## B0334.3 (2-hydroxyacyl-CoA lyase), Caenorhabditis elegans [Q17474]

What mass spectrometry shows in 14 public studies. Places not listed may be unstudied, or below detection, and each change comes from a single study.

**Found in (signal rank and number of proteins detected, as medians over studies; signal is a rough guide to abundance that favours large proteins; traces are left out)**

  larva: #390 of 3300 (1 study)
  whole animal: #280 of 1400 (2 studies, 220 to 340)
  dauer larva: #440 of 3100 (1 study)
  whole body: #600 of 4700 (5 studies, 170 to 680)
  young adult: #720 of 4900 (3 studies, 420 to 1200)
  whole body (Caenorhabditis elegans with Salmonella enterica): #190 of 320 (1 study)
  whole organism: #760 of 4100 (2 studies, 680 to 840)

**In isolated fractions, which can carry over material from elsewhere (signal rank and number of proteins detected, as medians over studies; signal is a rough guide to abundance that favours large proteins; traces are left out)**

  whole-animal lysate, insoluble fraction: #380 of 2700 (1 study)
  whole-animal lysate, soluble fraction: #560 of 4000 (1 study)